# A0A287P4C4 40S ribosomal protein S7, Hordeum vulgare

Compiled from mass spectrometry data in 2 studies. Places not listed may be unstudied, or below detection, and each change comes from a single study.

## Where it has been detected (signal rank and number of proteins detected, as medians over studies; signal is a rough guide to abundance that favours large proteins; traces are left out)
- root tip: rank 190 of 3900 (1 study)
- shoot: rank 250 of 1800 (1 study)
- root: rank 270 of 1900 (1 study)

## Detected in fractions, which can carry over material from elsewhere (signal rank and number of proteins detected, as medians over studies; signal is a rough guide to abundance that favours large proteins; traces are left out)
- root tip, chromosome-depleted fraction: rank 420 of 4200 (1 study)
- root tip, chromosomes: rank 420 of 3400 (1 study)